Sus scrofa XP_003124114.4 – dihydropyrimidinase-related protein 3

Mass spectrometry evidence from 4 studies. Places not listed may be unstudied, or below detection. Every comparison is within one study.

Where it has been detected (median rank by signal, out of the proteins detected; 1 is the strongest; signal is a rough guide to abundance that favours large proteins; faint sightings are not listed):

• muscle satellite cells: no. 240 of 2700 (1 study)
• heart: no. 220 of 1300 (2 studies, 150 to 290)
• maxillary alveolar bone: no. 130 of 430 (1 study)
• mandibular alveolar bone: no. 170 of 400 (1 study)
• skeletal muscle (upper arm): no. 400 of 1600 (1 study)
• skeletal muscle: no. 450 of 1800 (2 studies, 360 to 530)
• skeletal muscle (thigh): no. 480 of 1700 (1 study)

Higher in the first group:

• DMD exon 52 deletion vs wild type, younger than 1 week, in skeletal muscle of domestic pigs: 1.6× (n=4)